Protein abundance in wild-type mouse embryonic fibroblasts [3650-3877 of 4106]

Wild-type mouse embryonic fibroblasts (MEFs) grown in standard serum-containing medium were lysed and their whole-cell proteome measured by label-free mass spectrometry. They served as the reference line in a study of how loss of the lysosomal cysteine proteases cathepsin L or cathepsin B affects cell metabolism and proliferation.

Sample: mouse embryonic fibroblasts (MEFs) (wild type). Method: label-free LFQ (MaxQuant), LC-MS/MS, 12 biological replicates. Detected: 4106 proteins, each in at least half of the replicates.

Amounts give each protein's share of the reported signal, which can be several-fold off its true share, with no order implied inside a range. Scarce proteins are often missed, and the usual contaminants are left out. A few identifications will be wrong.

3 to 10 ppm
{"gene_name": "5730455P16Rik", "protein_name": "Protein Njmu-R1"}
{"gene_name": "Abcb7", "protein_name": "Iron-sulfur clusters transporter ABCB7, mitochondrial"}
{"gene_name": "Abhd4", "protein_name": "(Lyso)-N-acylphosphatidylethanolamine lipase"}
{"gene_name": "Abhd6", "protein_name": "Monoacylglycerol lipase ABHD6"}
{"gene_name": "Akr1b10", "protein_name": "aldose reductase"}
{"gene_name": "Amot", "protein_name": "Angiomotin"}
{"gene_name": "Ankrd52", "protein_name": "Serine/threonine-protein phosphatase 6 regulatory ankyrin repeat subunit C"}
{"gene_name": "Apaf1", "protein_name": "Apoptotic protease-activating factor 1"}
{"gene_name": "Arhgef10", "protein_name": "Rho guanine nucleotide exchange factor 10"}
{"gene_name": "Atg4a", "protein_name": "Cysteine protease ATG4A"}
{"gene_name": "Atp2b4", "protein_name": "Plasma membrane calcium-transporting ATPase 4"}
{"gene_name": "Atp6v0a2", "protein_name": "V-type proton ATPase 116 kDa subunit a 2"}
{"gene_name": "Birc5", "protein_name": "Baculoviral IAP repeat-containing protein 5"}
{"gene_name": "Cactin", "protein_name": "Splicing factor Cactin"}
{"gene_name": "Capn6", "protein_name": "Calpain-6"}
{"gene_name": "Cbr4", "protein_name": "3-oxoacyl-[acyl-carrier-protein] reductase"}
{"gene_name": "Ccdc127", "protein_name": "Coiled-coil domain-containing protein 127"}
{"gene_name": "Cd151", "protein_name": "CD151 antigen"}
{"gene_name": "Cdc27", "protein_name": "Cell division cycle protein 27 homolog"}
{"gene_name": "Cdc42ep3", "protein_name": "Cdc42 effector protein 3"}
{"gene_name": "Cdk13", "protein_name": "Cyclin-dependent kinase 13"}
{"gene_name": "Cdk2ap1", "protein_name": "Cyclin-dependent kinase 2-associated protein 1"}
{"gene_name": "Cdkn2c", "protein_name": "Cyclin-dependent kinase 4 inhibitor C"}
{"gene_name": "Champ1", "protein_name": "Chromosome alignment-maintaining phosphoprotein 1"}
{"gene_name": "Chmp6", "protein_name": "Charged multivesicular body protein 6"}
{"gene_name": "Chmp7", "protein_name": "Charged multivesicular body protein 7"}
{"gene_name": "Cog1", "protein_name": "Conserved oligomeric Golgi complex subunit 1"}
{"gene_name": "Cog6", "protein_name": "Conserved oligomeric Golgi complex subunit 6"}
{"gene_name": "Comtd1", "protein_name": "Catechol O-methyltransferase domain-containing protein 1"}
{"gene_name": "Coro7", "protein_name": "Coronin-7"}
{"gene_name": "Cpne8", "protein_name": "Copine-8"}
{"gene_name": "Cyld", "protein_name": "Ubiquitin carboxyl-terminal hydrolase CYLD"}
{"gene_name": "Dab2ip", "protein_name": "Disabled homolog 2-interacting protein"}
{"gene_name": "Dcun1d5", "protein_name": "DCN1-like protein 5"}
{"gene_name": "Ddrgk1", "protein_name": "DDRGK domain-containing protein 1"}
{"gene_name": "Ddx51", "protein_name": "ATP-dependent RNA helicase DDX51"}
{"gene_name": "Dhodh", "protein_name": "Dihydroorotate dehydrogenase (quinone), mitochondrial"}
{"gene_name": "Dhx16", "protein_name": "Pre-mRNA-splicing factor ATP-dependent RNA helicase DHX16"}
{"gene_name": "Dhx8", "protein_name": "ATP-dependent RNA helicase DHX8"}
{"gene_name": "Dip2a", "protein_name": "Disco-interacting protein 2 homolog A"}
{"gene_name": "Dnaaf5", "protein_name": "Dynein axonemal assembly factor 5"}
{"gene_name": "Dnajc24", "protein_name": "DnaJ homolog subfamily C member 24"}
{"gene_name": "DSCC1", "protein_name": "Sister chromatid cohesion protein DCC1"}
{"gene_name": "Ecd", "protein_name": "Protein ecdysoneless homolog"}
{"gene_name": "Ehbp1", "protein_name": "EH domain-binding protein 1"}
{"gene_name": "Eif1b", "protein_name": "Eukaryotic translation initiation factor 1b"}
{"gene_name": "Eif2d", "protein_name": "Eukaryotic translation initiation factor 2D"}
{"gene_name": "Ephb3", "protein_name": "Ephrin type-B receptor 3"}
{"gene_name": "Fam111a", "protein_name": "Serine protease FAM111A"}
{"gene_name": "Fam76b", "protein_name": "Protein FAM76B"}
{"gene_name": "Farp2", "protein_name": "FERM, ARHGEF and pleckstrin domain-containing protein 2"}
{"gene_name": "Fbxo22", "protein_name": "F-box only protein 22"}
{"gene_name": "Fbxo6", "protein_name": "F-box only protein 6"}
{"gene_name": "Fdxr", "protein_name": "NADPH:adrenodoxin oxidoreductase, mitochondrial"}
{"gene_name": "Fnbp1l", "protein_name": "Formin-binding protein 1-like"}
{"gene_name": "Foxk1", "protein_name": "Forkhead box protein K1"}
{"gene_name": "Foxp1", "protein_name": "Forkhead box protein P1"}
{"gene_name": "Fryl", "protein_name": "FRY like transcription coactivator"}
{"gene_name": "Fuom", "protein_name": "Fucose mutarotase"}
{"gene_name": "Fut11", "protein_name": "GDP-fucose protein O-fucosyltransferase 4"}
{"gene_name": "Gemin4", "protein_name": "Gem (Nuclear organelle) associated protein 4"}
{"gene_name": "Ggcx", "protein_name": "Vitamin K-dependent gamma-carboxylase"}
{"gene_name": "Gpd1l", "protein_name": "Glycerol-3-phosphate dehydrogenase 1-like protein"}
{"gene_name": "Gpsm2", "protein_name": "G-protein-signaling modulator 2"}
{"gene_name": "Haus5", "protein_name": "HAUS augmin-like complex subunit 5"}
{"gene_name": "Haus6", "protein_name": "HAUS augmin-like complex, subunit 6"}
{"gene_name": "Hdac3", "protein_name": "Histone deacetylase 3"}
{"gene_name": "Hdac8", "protein_name": "Histone deacetylase 8"}
{"gene_name": "Hectd3", "protein_name": "E3 ubiquitin-protein ligase HECTD3"}
{"gene_name": "Hemk2", "protein_name": "Methyltransferase HEMK2"}
{"gene_name": "Hexim1", "protein_name": "Protein HEXIM1"}
{"gene_name": "Ifi204", "protein_name": "Interferon-activable protein 204"}
{"gene_name": "Ifi35", "protein_name": "Interferon-induced 35 kDa protein homolog"}
{"gene_name": "Ift27", "protein_name": "Intraflagellar transport protein 27 homolog"}
{"gene_name": "Igfbp2", "protein_name": "Insulin-like growth factor-binding protein 2"}
{"gene_name": "Imp3", "protein_name": "U3 small nucleolar ribonucleoprotein protein IMP3"}
{"gene_name": "Ing5", "protein_name": "Inhibitor of growth protein 5"}
{"gene_name": "Ints12", "protein_name": "Integrator complex subunit 12"}
{"gene_name": "Ints2", "protein_name": "Integrator complex subunit 2"}
{"gene_name": "Ipo8", "protein_name": "Importin-8"}
{"gene_name": "Irs2", "protein_name": "Insulin receptor substrate 2"}
{"gene_name": "Isg20l2", "protein_name": "Interferon-stimulated 20 kDa exonuclease-like 2"}
{"gene_name": "Itpr2", "protein_name": "Inositol 1,4,5-trisphosphate-gated calcium channel ITPR2"}
{"gene_name": "Jmjd6", "protein_name": "Bifunctional arginine demethylase and lysyl-hydroxylase JMJD6"}
{"gene_name": "Kif15", "protein_name": "Kinesin-like protein KIF15"}
{"gene_name": "Kif1b/Kif1a", "protein_name": "Kinesin-like protein KIF1B"}
{"gene_name": "Kif22", "protein_name": "Kinesin-like protein KIF22"}
{"gene_name": "Kifap3", "protein_name": "Kinesin-associated protein 3"}
{"gene_name": "Kntc1", "protein_name": "Kinetochore-associated protein 1"}
{"gene_name": "Kyat3", "protein_name": "Kynurenine--oxoglutarate transaminase 3"}
{"gene_name": "Lcmt1", "protein_name": "Leucine carboxyl methyltransferase 1"}
{"gene_name": "Llph", "protein_name": "Protein LLP homolog"}
{"gene_name": "Loxl3", "protein_name": "Lysyl oxidase homolog 3"}
{"gene_name": "Lpcat4", "protein_name": "Lysophospholipid acyltransferase LPCAT4"}
{"gene_name": "Lrrc8a", "protein_name": "Volume-regulated anion channel subunit LRRC8A"}
{"gene_name": "Ltbp3", "protein_name": "Latent-transforming growth factor beta-binding protein 3"}
{"gene_name": "Ltv1", "protein_name": "Protein LTV1 homolog"}
{"gene_name": "Ly75", "protein_name": "Lymphocyte antigen 75"}
{"gene_name": "Maged2", "protein_name": "Melanoma-associated antigen D1"}
{"gene_name": "Man1a2", "protein_name": "Mannosyl-oligosaccharide 1,2-alpha-mannosidase IB"}
{"gene_name": "Map3k2", "protein_name": "Mitogen-activated protein kinase kinase kinase 2"}
{"gene_name": "Mastl", "protein_name": "Serine/threonine-protein kinase greatwall"}
{"gene_name": "Mcl1", "protein_name": "Induced myeloid leukemia cell differentiation protein Mcl-1 homolog"}
{"gene_name": "Mcm3ap", "protein_name": "Germinal-center associated nuclear protein"}
{"gene_name": "Mdn1", "protein_name": "Midasin"}
{"gene_name": "Mecom", "protein_name": "Histone-lysine N-methyltransferase MECOM"}
{"gene_name": "Med12", "protein_name": "Mediator of RNA polymerase II transcription subunit 12"}
{"gene_name": "Med24", "protein_name": "Mediator of RNA polymerase II transcription subunit 24"}
{"gene_name": "Mettl1", "protein_name": "tRNA (guanine-N(7)-)-methyltransferase"}
{"gene_name": "Mfn1", "protein_name": "Mitofusin-1"}
{"gene_name": "Mlst8", "protein_name": "Target of rapamycin complex subunit LST8"}
{"gene_name": "Morf4l2", "protein_name": "Mortality factor 4-like protein 2"}
{"gene_name": "Mpdu1", "protein_name": "Mannose-P-dolichol utilization defect 1 protein"}
{"gene_name": "Mpdz", "protein_name": "Multiple PDZ domain protein"}
{"gene_name": "Mphosph6", "protein_name": "M-phase phosphoprotein 6"}
{"gene_name": "Mrpl19", "protein_name": "Large ribosomal subunit protein bL19m"}
{"gene_name": "Mrpl22", "protein_name": "Large ribosomal subunit protein uL22m"}
{"gene_name": "Mrps18c", "protein_name": "Small ribosomal subunit protein bS18m"}
{"gene_name": "Mrps25", "protein_name": "Small ribosomal subunit protein mS25"}
{"gene_name": "Mrps26", "protein_name": "Small ribosomal subunit protein mS26"}
{"gene_name": "Mrps28", "protein_name": "Small ribosomal subunit protein bS1m"}
{"gene_name": "Mrps34", "protein_name": "Small ribosomal subunit protein mS34"}
{"gene_name": "Msra", "protein_name": "Mitochondrial peptide methionine sulfoxide reductase"}
{"gene_name": "Mtpap", "protein_name": "Poly(A) RNA polymerase, mitochondrial"}
{"gene_name": "Naaa", "protein_name": "N-acylethanolamine-hydrolyzing acid amidase"}
{"gene_name": "Naf1", "protein_name": "H/ACA ribonucleoprotein complex non-core subunit NAF1"}
{"gene_name": "Nbas", "protein_name": "Neuroblastoma amplified sequence"}
{"gene_name": "Nceh1", "protein_name": "Neutral cholesterol ester hydrolase 1"}
{"gene_name": "Necap1", "protein_name": "Adaptin ear-binding coat-associated protein 1"}
{"gene_name": "Nemf", "protein_name": "Ribosome quality control complex subunit NEMF"}
{"gene_name": "Nfat5", "protein_name": "Nuclear factor of activated T-cells 5"}
{"gene_name": "Nipsnap1", "protein_name": "Protein NipSnap homolog 1"}
{"gene_name": "Nrp2", "protein_name": "Neuropilin-2"}
{"gene_name": "Nsmce2", "protein_name": "E3 SUMO-protein ligase NSE2"}
{"gene_name": "Nsmce4a", "protein_name": "Non-structural maintenance of chromosomes element 4"}
{"gene_name": "Otud4", "protein_name": "OTU domain-containing protein 4"}
{"gene_name": "Ovca2", "protein_name": "Esterase OVCA2"}
{"gene_name": "Paip2", "protein_name": "Polyadenylate-binding protein-interacting protein 2"}
{"gene_name": "Peak1", "protein_name": "Inactive tyrosine-protein kinase PEAK1"}
{"gene_name": "Pgghg", "protein_name": "Protein-glucosylgalactosylhydroxylysine glucosidase"}
{"gene_name": "Pik3c2a", "protein_name": "Phosphatidylinositol 4-phosphate 3-kinase C2 domain-containing subunit alpha"}
{"gene_name": "Pik3c3", "protein_name": "Phosphatidylinositol 3-kinase catalytic subunit type 3"}
{"gene_name": "Pik3r2", "protein_name": "Phosphatidylinositol 3-kinase regulatory subunit beta"}
{"gene_name": "Plcb1", "protein_name": "1-phosphatidylinositol 4,5-bisphosphate phosphodiesterase beta-1"}
{"gene_name": "Pmf1", "protein_name": "Polyamine-modulated factor 1"}
{"gene_name": "Pno1", "protein_name": "RNA-binding protein PNO1"}
{"gene_name": "Ppp2r5a", "protein_name": "Serine/threonine-protein phosphatase 2A 56 kDa regulatory subunit alpha isoform"}
{"gene_name": "Ppp3cb", "protein_name": "Serine/threonine-protein phosphatase 2B catalytic subunit beta isoform"}
{"gene_name": "Pxk", "protein_name": "PX domain-containing protein kinase-like protein"}
{"gene_name": "Pygo2", "protein_name": "Pygopus 2"}
{"gene_name": "Qtrt1", "protein_name": "Queuine tRNA-ribosyltransferase catalytic subunit 1"}
{"gene_name": "Rab3il1", "protein_name": "Guanine nucleotide exchange factor for Rab-3A"}
{"gene_name": "Rabepk", "protein_name": "Rab9 effector protein with kelch motifs"}
{"gene_name": "Rabggta", "protein_name": "Geranylgeranyl transferase type-2 subunit alpha"}
{"gene_name": "Rars2", "protein_name": "Probable arginine--tRNA ligase, mitochondrial"}
{"gene_name": "Rasal2", "protein_name": "RAS protein activator like 2"}
{"gene_name": "Rbm6", "protein_name": "RNA binding motif protein 6"}
{"gene_name": "Rbpms2", "protein_name": "RNA-binding protein with multiple splicing 2"}
{"gene_name": "Rell1", "protein_name": "RELT-like protein 1"}
{"gene_name": "Rex1bd", "protein_name": "Required for excision 1-B domain-containing protein"}
{"gene_name": "Rnaseh2c", "protein_name": "Ribonuclease H2 subunit C"}
{"gene_name": "Rnaset2b", "protein_name": "Ribonuclease T2"}
{"gene_name": "Safb2", "protein_name": "Scaffold attachment factor B2"}
{"gene_name": "Scfd2", "protein_name": "Sec1 family domain-containing protein 2"}
{"gene_name": "Senp3", "protein_name": "Sentrin-specific protease 3"}
{"gene_name": "Sgcd", "protein_name": "Delta-sarcoglycan"}
{"gene_name": "Sik3", "protein_name": "Serine/threonine-protein kinase SIK3"}
{"gene_name": "Slc25a22", "protein_name": "Mitochondrial glutamate carrier 1"}
{"gene_name": "Slc25a51", "protein_name": "Mitochondrial nicotinamide adenine dinucleotide transporter SLC25A51"}
{"gene_name": "Slc4a7", "protein_name": "Sodium bicarbonate cotransporter 3"}
{"gene_name": "Smap2", "protein_name": "Stromal membrane-associated protein 2"}
{"gene_name": "Smarca2", "protein_name": "SWI/SNF-related matrix-associated actin-dependent regulator of chromatin subfamily A member 2"}
{"gene_name": "Smarcad1", "protein_name": "SWI/SNF-related matrix-associated actin-dependent regulator of chromatin subfamily A containing DEAD/H box 1"}
{"gene_name": "Smc5", "protein_name": "Structural maintenance of chromosomes protein 5"}
{"gene_name": "Smdt1", "protein_name": "Essential MCU regulator, mitochondrial"}
{"gene_name": "Smg9", "protein_name": "Nonsense-mediated mRNA decay factor SMG9"}
{"gene_name": "Snx33", "protein_name": "Sorting nexin-33"}
{"gene_name": "Spcs3", "protein_name": "Signal peptidase complex subunit 3"}
{"gene_name": "Srgap2", "protein_name": "SLIT-ROBO Rho GTPase-activating protein 2"}
{"gene_name": "Srxn1", "protein_name": "Sulfiredoxin-1"}
{"gene_name": "Stambpl1", "protein_name": "AMSH-like protease"}
{"gene_name": "Stard5", "protein_name": "StAR-related lipid transfer protein 5"}
{"gene_name": "Stk4", "protein_name": "Serine/threonine-protein kinase 4"}
{"gene_name": "Supv3l1", "protein_name": "ATP-dependent RNA helicase SUPV3L1, mitochondrial"}
{"gene_name": "Taf9", "protein_name": "Transcription initiation factor TFIID subunit 9"}
{"gene_name": "Tango2", "protein_name": "Transport and Golgi organization 2 homolog"}
{"gene_name": "Taok1", "protein_name": "Serine/threonine-protein kinase TAO1"}
{"gene_name": "Tbc1d1", "protein_name": "TBC1 domain family member 1"}
{"gene_name": "Tbc1d5", "protein_name": "TBC1 domain family member 5"}
{"gene_name": "Tbpl1", "protein_name": "TATA box-binding protein-like 1"}
{"gene_name": "Tcf25", "protein_name": "Ribosome quality control complex subunit TCF25"}
{"gene_name": "Tfdp1", "protein_name": "Transcription factor Dp-1"}
{"gene_name": "Tgfbr3", "protein_name": "Transforming growth factor beta receptor type 3"}
{"gene_name": "Timm17a", "protein_name": "Mitochondrial import inner membrane translocase subunit Tim17-A"}
{"gene_name": "Timm22", "protein_name": "Mitochondrial import inner membrane translocase subunit Tim22"}
{"gene_name": "Timm9", "protein_name": "Mitochondrial import inner membrane translocase subunit Tim9"}
{"gene_name": "Tk1", "protein_name": "Thymidine kinase, cytosolic"}
{"gene_name": "Tmem14c", "protein_name": "Transmembrane protein 14C"}
{"gene_name": "Tmem263", "protein_name": "Transmembrane protein 263"}
{"gene_name": "Toe1", "protein_name": "Target of EGR1 protein 1"}
{"gene_name": "Tppp", "protein_name": "Tubulin polymerization-promoting protein"}
{"gene_name": "Trabd", "protein_name": "TraB domain-containing protein"}
{"gene_name": "Trappc8", "protein_name": "Trafficking protein particle complex 8"}
{"gene_name": "Trim33", "protein_name": "E3 ubiquitin-protein ligase TRIM33"}
{"gene_name": "Trmt1l", "protein_name": "tRNA (guanine(27)-N(2))-dimethyltransferase"}
{"gene_name": "Ttc39b", "protein_name": "Tetratricopeptide repeat protein 39B"}
{"gene_name": "Ttc4", "protein_name": "Tetratricopeptide repeat protein 4"}
{"gene_name": "Ttf2", "protein_name": "Transcription termination factor 2"}
{"gene_name": "Tut1", "protein_name": "Speckle targeted PIP5K1A-regulated poly(A) polymerase"}
{"gene_name": "Ube2e1/Ube2e2", "protein_name": "Ubiquitin-conjugating enzyme E2 E1"}
{"gene_name": "Ube2s", "protein_name": "Ubiquitin-conjugating enzyme E2 S"}
{"gene_name": "Ube4a", "protein_name": "Ubiquitin conjugation factor E4 A"}
{"gene_name": "Ubp1", "protein_name": "Upstream-binding protein 1"}
{"gene_name": "Ubr2", "protein_name": "E3 ubiquitin-protein ligase UBR2"}
{"gene_name": "Uck1", "protein_name": "Uridine-cytidine kinase 1"}
{"gene_name": "Upf2", "protein_name": "Regulator of nonsense transcripts 2"}
{"gene_name": "Urb1", "protein_name": "Nucleolar pre-ribosomal-associated protein 1"}
{"gene_name": "Usp16", "protein_name": "Ubiquitin carboxyl-terminal hydrolase 16"}
{"gene_name": "Virma", "protein_name": "Protein virilizer homolog"}
{"gene_name": "Vps41", "protein_name": "Vacuolar protein sorting-associated protein 41 homolog"}
{"gene_name": "Vps53", "protein_name": "Vacuolar protein sorting-associated protein 53 homolog"}
{"gene_name": "Wdr33", "protein_name": "pre-mRNA 3' end processing protein WDR33"}
{"gene_name": "Wdr4", "protein_name": "tRNA (guanine-N(7)-)-methyltransferase non-catalytic subunit WDR4"}
{"gene_name": "Xpo6", "protein_name": "Exportin-6"}
{"gene_name": "Xxylt1", "protein_name": "Xyloside xylosyltransferase 1"}
{"gene_name": "Zfyve16", "protein_name": "Zinc finger FYVE domain-containing protein 16"}
{"gene_name": "Zmynd8", "protein_name": "Zinc finger, MYND-type containing 8"}
{"gene_name": "Zswim8", "protein_name": "Zinc finger SWIM domain-containing protein 8"}